## HP1BP3, Heterochromatin protein 1 binding protein 3 in Chlorocebus sabaeus [A0A0D9S8B8]

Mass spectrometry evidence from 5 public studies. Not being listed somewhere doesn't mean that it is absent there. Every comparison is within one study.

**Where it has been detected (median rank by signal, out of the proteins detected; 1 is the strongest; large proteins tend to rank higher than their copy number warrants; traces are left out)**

  COS-7 cells | rank 320 of 7900 (1 study)
  Vero E6 cells (Chlorocebus sabaeus with Severe acute respiratory syndrome coronavirus 2) | rank 600 of 4300 (4 studies, 320 to 1100)
  Vero E6 cells | rank 650 of 5100 (2 studies, 240 to 1100)